PXDN, Peroxidase, Gallus gallus

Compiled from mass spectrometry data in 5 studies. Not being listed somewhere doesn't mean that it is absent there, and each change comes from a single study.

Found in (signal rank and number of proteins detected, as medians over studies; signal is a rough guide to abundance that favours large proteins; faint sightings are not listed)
- midbrain — rank 1600 of 5800 (1 study)
- chondrogenic micromass culture — rank 1600 of 5900 (1 study)
- embryonic fibroblasts — rank 1500 of 2300 (1 study)
- bursa of Fabricius (Gallus gallus with Reticuloendotheliosis virus) — rank 3900 of 5600 (1 study)

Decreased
- chondrogenic micromass cultures from chicken embryonic limb bud chondroprogenitor cells | day 15 vs day 1 of chondrogenic culture | 2.7× (n=3)

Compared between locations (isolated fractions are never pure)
- Gallus gallus embryo cells | migrasomes (collagen) vs cell body | 3.4× higher (n=3)
- Gallus gallus embryo cells | migrasomes (trypsin) vs cell body | 3× higher (n=2)